**PME32, Probable pectinesterase/pectinesterase inhibitor 32, Arabidopsis thaliana**

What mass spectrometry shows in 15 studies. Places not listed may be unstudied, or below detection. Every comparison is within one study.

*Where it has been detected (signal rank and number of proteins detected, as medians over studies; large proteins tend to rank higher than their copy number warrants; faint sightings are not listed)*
seed — rank 1200 of 7800 (1 study)
root — rank 1700 of 5700 (4 studies, 640 to 2100)
dry seed — rank 1700 of 2800 (1 study)
whole plant — rank 3400 of 10000 (1 study)
seedling — rank 2700 of 6100 (3 studies, 1900 to 2700)

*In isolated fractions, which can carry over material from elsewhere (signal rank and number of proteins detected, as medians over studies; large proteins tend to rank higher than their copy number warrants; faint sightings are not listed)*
seed, polysomes — rank 700 of 5300 (1 study)
seed, monosomes — rank 970 of 6300 (1 study)
leaf, cell wall — rank 630 of 2300 (1 study)
hypocotyl, cytosol — rank 870 of 2900 (1 study)

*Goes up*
Albugo candida Nc2 infection (10 days) vs uninfected [apoplastic fluid from leaves of Arabidopsis thaliana]: 5.7× (n=3)
Cvi-0 vs Col-0, imbibed seeds, monosomal fraction [seeds of Arabidopsis thaliana accession Cvi-0 vs seeds of Arabidopsis thaliana accession Col-0]: 2.3× (n=3)
nitrogen starvation vs control with nitrogen, in atg7 knockout [Arabidopsis thaliana plants]: 2.3× (n=4)

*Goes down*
imbibed (48 h) vs after-ripened seeds, monosomal fraction [seeds of Arabidopsis thaliana accession Col-0]: 4.7× (n=3)
imbibed (48 h) vs freshly harvested seeds, polysomal fraction [seeds of Arabidopsis thaliana accession Col-0]: 5.4× (n=3)